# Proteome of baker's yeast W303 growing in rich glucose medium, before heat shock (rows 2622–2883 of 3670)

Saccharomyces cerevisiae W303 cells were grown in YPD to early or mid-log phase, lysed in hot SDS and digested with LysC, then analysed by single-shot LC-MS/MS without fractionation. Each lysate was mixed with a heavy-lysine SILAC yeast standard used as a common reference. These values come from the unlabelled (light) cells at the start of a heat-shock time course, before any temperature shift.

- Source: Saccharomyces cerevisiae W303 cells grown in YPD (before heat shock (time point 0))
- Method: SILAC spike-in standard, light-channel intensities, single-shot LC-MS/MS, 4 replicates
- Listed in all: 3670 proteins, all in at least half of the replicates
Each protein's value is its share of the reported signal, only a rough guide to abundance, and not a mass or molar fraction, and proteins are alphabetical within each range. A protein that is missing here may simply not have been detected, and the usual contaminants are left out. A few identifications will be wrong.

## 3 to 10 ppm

| symbol | protein id | name |
| --- | --- | --- |
| ABZ1 | P37254 | Aminodeoxychorismate synthase |
| ADD37 | Q03233 | Alpha1-proteinase inhibitor-degradation deficient protein 37 |
| AEP2 | P22136 | ATPase expression protein 2, mitochondrial |
| ALG3 | P38179 | Dol-P-Man:Man(5)GlcNAc(2)-PP-Dol alpha-1,3-mannosyltransferase |
| ALY2 | P47029 | Arrestin-related trafficking adapter 3 |
| ANP1 | P32629 | Mannan polymerase II complex ANP1 subunit |
| ANY1 | Q03687 | Scramblase ANY1 |
| APC2 | Q12440 | Anaphase-promoting complex subunit 2 |
| ARK1 | P53974 | Actin-regulating kinase 1 |
| ATF2 | P53296 | Alcohol O-acetyltransferase 2 |
| ATG20 | Q07528 | Autophagy-related protein 20 |
| BAP3 | P41815 | Valine amino-acid permease |
| BET2 | P20133 | Geranylgeranyl transferase type-2 subunit beta |
| BET3 | P36149 | Trafficking protein particle complex subunit BET3 |
| BET4 | Q00618 | Geranylgeranyl transferase type-2 subunit alpha |
| BIK1 | P11709 | Nuclear fusion protein BIK1 |
| BMT6 | Q12291 | 25S rRNA (uridine(2843)-N(3))-methyltransferase |
| BNA2 | P47125 | Indoleamine 2,3-dioxygenase |
| BNA4 | P38169 | Kynurenine 3-monooxygenase |
| BNI1 | P41832 | Protein BNI1 |
| BSP1 | Q06604 | F-actin capping regulator BSP1 |
| BUD14 | P27637 | Bud site selection protein 14 |
| BUL2 | Q03758 | Ubiquitin ligase-binding protein BUL2 |
| CAB3 | P36076 | Coenzyme A biosynthesis protein 3 |
| CAB5 | Q03941 | Dephospho-CoA kinase CAB5 |
| CBC2 | Q08920 | Nuclear cap-binding protein subunit 2 |
| CBS2 | P14905 | Cytochrome B translational activator CBS2 |
| CCC2 | P38995 | Copper-transporting ATPase |
| CCM1 | P48237 | Mitochondrial 15S rRNA processing factor CCM1 |
| CDC5 | P32562 | Cell cycle serine/threonine-protein kinase CDC5/MSD2 |
| CDC7 | P06243 | Cell division control protein 7 |
| CDC8 | P00572 | Thymidylate kinase |
| CDD1 | Q06549 | Cytidine deaminase |
| CHS2 | P14180 | Chitin synthase 2 |
| CHS3 | P29465 | Chitin synthase 3 |
| CIN5 | P40917 | AP-1-like transcription factor YAP4 |
| CMR1 | Q12510 | DNA damage-binding protein CMR1 |
| COG2 | P53271 | Conserved oligomeric Golgi complex subunit 2 |
| COQ9 | Q05779 | Ubiquinone biosynthesis protein COQ9, mitochondrial |
| COX7 | P10174 | Cytochrome c oxidase subunit 7, mitochondrial |
| CRZ1 | P53968 | Transcriptional regulator CRZ1 |
| CSG2 | P35206 | Mannosyl phosphorylinositol ceramide synthase regulatory protein CSG2 |
| CST26 | P38226 | 2-acyl-1-lysophosphatidylinositol acyltransferase |
| CTF18 | P49956 | Chromosome transmission fidelity protein 18 |
| CTK2 | P46962 | CTD kinase subunit beta |
| CUE1 | P38428 | Coupling of ubiquitin conjugation to ER degradation protein 1 |
| DAD3 | P69850 | DASH complex subunit DAD3 |
| DAL81 | P21657 | Transcriptional activator protein DAL81 |
| DCP1 | Q12517 | mRNA-decapping enzyme subunit 1 |
| DHR2 | P36009 | Probable ATP-dependent RNA helicase DHR2 |
| DIG1 | Q03063 | Down-regulator of invasive growth 1 |
| DNF1 | P32660 | Phospholipid-transporting ATPase DNF1 |
| DUF1 | Q99247 | DUB-associated factor 1 |
| DUO1 | P53168 | DASH complex subunit DUO1 |
| DUS4 | Q06063 | tRNA-dihydrouridine(20a/20b) synthase [NAD(P)+] |
| EBS1 | Q03466 | Nonsense-mediated mRNA decay factor EBS1 |
| ECT1 | P33412 | Ethanolamine-phosphate cytidylyltransferase |
| EDC1 | P53080 | Enhancer of mRNA-decapping protein 1 |
| EFM3 | P47163 | Protein-lysine N-methyltransferase EFM3 |
| EMA19 | Q12155 | Efficient mitochondria targeting-associated protein 19 |
| EMP46 | Q12396 | Protein EMP46 |
| ERG25 | P53045 | C-4 methylsterol oxidase ERG25 |
| FAA2 | P39518 | Long-chain-fatty-acid--CoA ligase 2 |
| FAU1 | P40099 | 5-formyltetrahydrofolate cyclo-ligase |
| FHL1 | P39521 | Pre-rRNA-processing protein FHL1 |
| FKH2 | P41813 | Fork head protein homolog 2 |
| FLC1 | Q08967 | Flavin carrier protein 1 |
| FMP30 | Q02883 | N-acyl-phosphatidylethanolamine-hydrolyzing phospholipase D, mitochondrial |
| FMP40 | Q08968 | Protein adenylyltransferase SelO, mitochondrial |
| FOL3 | Q12676 | Dihydrofolate synthetase |
| FRA1 | Q07825 | Putative Xaa-Pro aminopeptidase FRA1 |
| FSH2 | Q05015 | Family of serine hydrolases 2 |
| FYV4 | P38783 | Small ribosomal subunit protein mS41 |
| FYV6 | P53913 | Protein FYV6 |
| GAA1 | P39012 | GPI transamidase component GAA1 |
| GAT1 | P43574 | Transcriptional regulatory protein GAT1 |
| GCN2 | P15442 | eIF-2-alpha kinase GCN2 |
| GCR2 | Q01722 | Glycolytic genes transcriptional activator GCR2 |
| GDT1 | P38301 | Divalent cation/proton antiporter GDT1 |
| GLE2 | P40066 | mRNA export factor GLE2 |
| GPI17 | Q04080 | GPI transamidase component GPI17 |
| GWT1 | P47026 | GPI-anchored wall transfer protein 1 |
| HAP2 | P06774 | Transcriptional activator HAP2 |
| HIF1 | Q12373 | HAT1-interacting factor 1 |
| HNT2 | P49775 | Bis(5'-adenosyl)-triphosphatase |
| HSH49 | Q99181 | Protein HSH49 |
| IBA57 | P47158 | Iron-sulfur cluster assembly factor IBA57, mitochondrial |
| IDP3 | P53982 | Isocitrate dehydrogenase [NADP] |
| IES2 | P40154 | Ino eighty subunit 2 |
| IES6 | P32617 | Chromatin-remodeling complex subunit IES6 |
| IMG1 | P25626 | Large ribosomal subunit protein bL19m |
| INN1 | P53901 | Ingression protein 1 |
| ISN1 | Q99312 | IMP-specific 5'-nucleotidase 1 |
| IVY1 | Q04934 | Protein IVY1 |
| IWR1 | Q07532 | RNA polymerase II nuclear localization protein IWR1 |
| JJJ1 | P53863 | J protein JJJ1 |
| KAP114 | P53067 | Importin subunit beta-5 |
| LAG2 | Q92325 | Cullin-associated NEDD8-dissociated protein 1 homolog |
| LDH1 | P38139 | Lipid droplet hydrolase 1 |
| LEA1 | Q08963 | U2 small nuclear ribonucleoprotein A' |
| LOA1 | Q06508 | Lysophosphatidic acid:oleoyl-CoA acyltransferase 1 |
| LSM7 | P53905 | LSM complex subunit LSM7 |
| MAK10 | Q02197 | N-alpha-acetyltransferase 35, NatC auxiliary subunit |
| MAK16 | P10962 | Protein MAK16 |
| MCD1 | Q12158 | Sister chromatid cohesion protein 1 |
| MCD4 | P36051 | GPI ethanolamine phosphate transferase 1 |
| MCM2 | P29469 | DNA replication licensing factor MCM2 |
| MDL2 | P33311 | ATP-dependent permease MDL2, mitochondrial |
| MED1 | Q12321 | Mediator of RNA polymerase II transcription subunit 1 |
| MED8 | P38304 | Mediator of RNA polymerase II transcription subunit 8 |
| MNR2 | P35724 | Manganese resistance protein MNR2 |
| MRPL28 | P36527 | Large ribosomal subunit protein mL40 |
| MRPL49 | P40858 | Large ribosomal subunit protein bL21m |
| MRS4 | P23500 | Mitochondrial RNA-splicing protein MRS4 |
| MRX1 | P40050 | MIOREX complex component 1 |
| MSR1 | P38714 | Arginine--tRNA ligase, mitochondrial |
| MTC4 | P38335 | Maintenance of telomere capping protein 4 |
| MTR3 | P48240 | Exosome complex component MTR3 |
| MUD2 | P36084 | Splicing factor MUD2 |
| NAF1 | P53919 | H/ACA ribonucleoprotein complex non-core subunit NAF1 |
| NCE103 | P53615 | Carbonic anhydrase |
| NDE2 | Q07500 | External NADH-ubiquinone oxidoreductase 2, mitochondrial |
| NHP10 | Q03435 | Non-histone protein 10 |
| NPY1 | P53164 | NAD-capped RNA hydrolase NPY1 |
| NRP1 | P32770 | Putative RNA-binding protein involved in heterochromatin assembly |
| ORC4 | P54791 | Origin recognition complex subunit 4 |
| OSW7 | P43611 | Outer spore wall protein 7 |
| OXA1 | P39952 | Mitochondrial inner membrane protein OXA1 |
| PDP3 | Q06188 | NuA3 HAT complex component PDP3 |
| PEP12 | P32854 | Syntaxin PEP12 |
| PEX1 | P24004 | Peroxisomal ATPase PEX1 |
| PGC1 | Q08959 | Phosphatidylglycerol phospholipase C |
| PGD1 | P40356 | Mediator of RNA polymerase II transcription subunit 3 |
| PHO90 | P39535 | Low-affinity phosphate transporter PHO90 |
| PIN4 | P34217 | RNA-binding protein PIN4 |
| PKH1 | Q03407 | Serine/threonine-protein kinase PKH1 |
| PNT1 | P38969 | Pentamidine resistance factor, mitochondrial |
| POP1 | P41812 | Ribonucleases P/MRP protein subunit POP1 |
| POP4 | P38336 | RNases MRP/P 32.9 kDa subunit |
| POP5 | P28005 | Ribonuclease P/MRP protein subunit POP5 |
| PRP39 | P39682 | Pre-mRNA-processing factor 39 |
| PRP40 | P33203 | Pre-mRNA-processing protein PRP40 |
| PRP45 | P28004 | Pre-mRNA-processing protein 45 |
| PRP8 | P33334 | Pre-mRNA-splicing factor 8 |
| PSR1 | Q07800 | Phosphatase PSR1 |
| PST1 | Q12355 | Cell wall mannoprotein PST1 |
| PTC4 | P38089 | Protein phosphatase 2C homolog 4 |
| PTP1 | P25044 | Tyrosine-protein phosphatase 1 |
| PXP1 | P39994 | 2-hydroxyacyl-CoA lyase |
| PXP2 | P47148 | Peroxisomal protein 2 |
| RAM2 | P29703 | Protein farnesyltransferase/geranylgeranyltransferase type-1 subunit alpha |
| RER1 | P25560 | Protein RER1 |
| RFC5 | P38251 | Replication factor C subunit 5 |
| RGA2 | Q06407 | Rho-type GTPase-activating protein 2 |
| RHO4 | Q00246 | GTP-binding protein RHO4 |
| RMD1 | Q03441 | Sporulation protein RMD1 |
| ROX3 | P25046 | Mediator of RNA polymerase II transcription subunit 19 |
| RPC25 | P35718 | DNA-directed RNA polymerase III subunit RPC8 |
| RPL37A | P49166 | Large ribosomal subunit protein eL37A |
| RPM2 | Q02773 | Ribonuclease P protein component, mitochondrial |
| RPS26B | P39939 | Small ribosomal subunit protein eS26B |
| RRD1 | P40454 | Serine/threonine-protein phosphatase 2A activator 1 |
| RSE1 | Q04693 | Pre-mRNA-splicing factor RSE1 |
| RUB1 | Q03919 | NEDD8-like protein RUB1 |
| SAM35 | P14693 | Sorting assembly machinery 35 kDa subunit |
| SAM37 | P50110 | Sorting assembly machinery 37 kDa subunit |
| SCO2 | P38072 | Protein SCO2, mitochondrial |
| SCP1 | Q08873 | Transgelin |
| SEC11 | P15367 | Signal peptidase complex catalytic subunit SEC11 |
| SEC2 | P17065 | Rab guanine nucleotide exchange factor SEC2 |
| SEC6 | P32844 | Exocyst complex component SEC6 |
| SED4 | P25365 | Putative guanine nucleotide-exchange factor SED4 |
| SEN54 | Q02825 | tRNA-splicing endonuclease subunit SEN54 |
| SIR3 | P06701 | Regulatory protein SIR3 |
| SKI6 | P46948 | Exosome complex component SKI6 |
| SKT5 | P34226 | Chitin synthase regulator SKT5 |
| SLH1 | P53327 | RQC trigger complex helicase SLH1 |
| SLU7 | Q02775 | Pre-mRNA-splicing factor SLU7 |
| SMF3 | Q12078 | Iron transporter SMF3 |
| SNO1 | Q03144 | Pyridoxal 5'-phosphate synthase subunit SNO1 |
| SNU56 | Q03782 | 56 kDa U1 small nuclear ribonucleoprotein component |
| SOL2 | P37262 | 6-phosphogluconolactonase-like protein 2 |
| SPC42 | P36094 | Spindle pole body component SPC42 |
| SRB7 | P47822 | Mediator of RNA polymerase II transcription subunit 21 |
| SRS2 | P12954 | ATP-dependent DNA helicase SRS2 |
| SSK2 | P53599 | MAP kinase kinase kinase SSK2 |
| SSP120 | P39931 | Protein SSP120 |
| STB1 | P42845 | Protein STB1 |
| STE11 | P23561 | Serine/threonine-protein kinase STE11 |
| STE12 | P13574 | Protein STE12 |
| STE18 | P18852 | Guanine nucleotide-binding protein subunit gamma |
| STE50 | P25344 | Protein STE50 |
| STE7 | P06784 | Serine/threonine-protein kinase STE7 |
| STT4 | P37297 | Phosphatidylinositol 4-kinase STT4 |
| STV1 | P37296 | V-type proton ATPase subunit a, Golgi isoform |
| SUV3 | P32580 | ATP-dependent RNA helicase SUV3, mitochondrial |
| SWC4 | P53201 | SWR1-complex protein 4 |
| SWI1 | P09547 | SWI/SNF chromatin-remodeling complex subunit SWI1 |
| SWI4 | P25302 | Regulatory protein SWI4 |
| SWP82 | P43554 | SWI/SNF global transcription activator complex subunit SWP82 |
| SYO1 | Q07395 | Synchronized import protein 1 |
| TAF10 | Q12030 | SAGA complex/transcription factor TFIID complex subunit TAF10 |
| TAF7 | Q05021 | Transcription initiation factor TFIID subunit 7 |
| TAH11 | P47112 | Cell division cycle protein CDT1 |
| TFC7 | Q12415 | Transcription factor tau 55 kDa subunit |
| TIM11 | P81449 | ATP synthase subunit e, mitochondrial |
| TIM18 | Q08749 | Mitochondrial import inner membrane translocase subunit TIM18 |
| TLG1 | Q03322 | t-SNARE affecting a late Golgi compartment protein 1 |
| TLG2 | Q08144 | t-SNARE affecting a late Golgi compartment protein 2 |
| TMA10 | Q06177 | Translation machinery-associated protein 10 |
| TPK1 | P06244 | cAMP-dependent protein kinase type 1 |
| TRM11 | Q12463 | tRNA (guanine(10)-N(2))-methyltransferase |
| TRM112 | P53738 | Multifunctional methyltransferase subunit TRM112 |
| TRM9 | P49957 | tRNA (carboxymethyluridine(34)-5-O)-methyltransferase |
| TRR2 | P38816 | Thioredoxin reductase 2, mitochondrial |
| TSA2 | Q04120 | Peroxiredoxin TSA2 |
| TVP23 | P38962 | Golgi apparatus membrane protein TVP23 |
| UBC6 | P33296 | Ubiquitin-conjugating enzyme E2 6 |
| UBP7 | P40453 | Ubiquitin carboxyl-terminal hydrolase 7 |
| USE1 | P53146 | Protein transport protein USE1 |
| UTR1 | P21373 | NAD(+) kinase |
| VAM7 | P32912 | Vacuolar morphogenesis protein 7 |
| VID22 | Q05934 | Vacuolar import and degradation protein 22 |
| VIR1 | P53185 | Protein virilizer |
| VMA22 | P38784 | Vacuolar ATPase assembly protein VMA22 |
| VPS51 | P36116 | Vacuolar protein sorting-associated protein 51 |
| XDJ1 | P39102 | DnaJ protein homolog XDJ1 |
| YAP1801 | P38856 | Clathrin coat assembly protein AP180A |
| YBL059W | P34224 | Uncharacterized protein YBL059W |
| YBR197C | P38306 | Uncharacterized protein YBR197C |
| YBR225W | P38321 | Uncharacterized protein YBR225W |
| YBR255C-A | Q3E776 | Uncharacterized protein YBR255C-A |
| YDL073W | Q07454 | UPF0592 protein YDL073W |
| YDL157C | Q12082 | Uncharacterized protein YDL157C, mitochondrial |
| YEH2 | Q07950 | Sterol esterase 2 |
| YFR045W | P43617 | Uncharacterized mitochondrial carrier YFR045W |
| YGL140C | P53120 | Uncharacterized membrane protein YGL140C |
| YGL159W | P53110 | Uncharacterized protein YGL159W |
| YGR122W | P53272 | Uncharacterized protein YGR122W |
| YGR126W | P53274 | Uncharacterized protein YGR126W |
| YGR201C | P42936 | Putative elongation factor 1 gamma homolog |
| YHR202W | P38887 | Uncharacterized protein YHR202W |
| YIF1 | P53845 | Protein transport protein YIF1 |
| YIL161W | P40449 | Uncharacterized protein YIL161W |
| YIP5 | P53108 | Protein YIP5 |
| YJL049W | P47048 | Uncharacterized protein YJL049W |
| YKL023W | P36103 | Uncharacterized protein YKL023W |
| YKL075C | P36083 | Uncharacterized protein YKL075C |
| YLR126C | Q12288 | Putative glutamine amidotransferase YLR126C |
| YLR177W | Q06251 | Uncharacterized protein YLR177W |
| YML018C | Q03730 | Uncharacterized vacuolar membrane protein YML018C |
| YMR102C | Q03177 | WD repeat-containing protein YMR102C |
| YNL011C | P53980 | Uncharacterized protein YNL011C |
| YNL193W | P53870 | Uncharacterized protein YNL193W |
| YPK2 | P18961 | Serine/threonine-protein kinase YPK2/YKR2 |
| YPL071C | Q02864 | Uncharacterized protein YPL071C |
| YPR089W | O13585 | Dilute domain-containing protein YPR089W |
| YPS1 | P32329 | Aspartic proteinase 3 |
| YSC83 | P32792 | UPF0744 protein YSC83 |
| YSP2 | Q06681 | Membrane-anchored lipid-binding protein YSP2 |
| YUH1 | P35127 | Ubiquitin carboxyl-terminal hydrolase YUH1 |
| ZRT1 | P32804 | Zinc-regulated transporter 1 |